**TCDM_02480, Dynein heavy chain in Trypanosoma cruzi**

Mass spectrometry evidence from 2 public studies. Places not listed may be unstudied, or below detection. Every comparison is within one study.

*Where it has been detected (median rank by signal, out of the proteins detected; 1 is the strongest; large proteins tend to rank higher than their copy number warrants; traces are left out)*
- cultured cells: no. 390 of 3400 (2 studies, 380 to 400)
- cultured cells (Trypanosoma cruzi with Rattus norvegicus): no. 580 of 3100 (1 study)

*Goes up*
- metacyclic trypomastigotes vs epimastigotes — Trypanosoma cruzi Sylvio X10 metacyclic trypomastigotes purified from culture vs Trypanosoma cruzi Sylvio X10 epimastigotes from axenic culture — 2.1× (n=4)
- cell-derived trypomastigotes vs epimastigotes — Trypanosoma cruzi Sylvio X10 cell culture-derived trypomastigotes from infected H9-C2 cardiomyocyte cultures vs Trypanosoma cruzi Sylvio X10 epimastigotes from axenic culture — 1.8× (n=4)